Caenorhabditis elegans Esterase C25G4.2 (C25G4.2)

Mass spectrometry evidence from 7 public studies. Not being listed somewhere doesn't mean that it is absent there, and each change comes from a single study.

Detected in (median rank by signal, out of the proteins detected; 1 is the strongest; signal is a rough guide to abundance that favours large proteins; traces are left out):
• whole organism  no. 2800 of 5300 (1 study)
• young adult  no. 2700 of 4900 (1 study)
• whole body  no. 3500 of 5200 (4 studies, 3100 to 3600)
• whole animal  no. 3900 of 6000 (1 study)

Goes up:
• adult day 12 vs adult day 2, both control RNAi — whole adult Caenorhabditis elegans worms fed E. coli HT115 — 2.3-fold (n=5)

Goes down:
• tif-1A RNAi vs control RNAi at adult day 12 — whole adult Caenorhabditis elegans worms fed E. coli HT115 — 3-fold (n=5)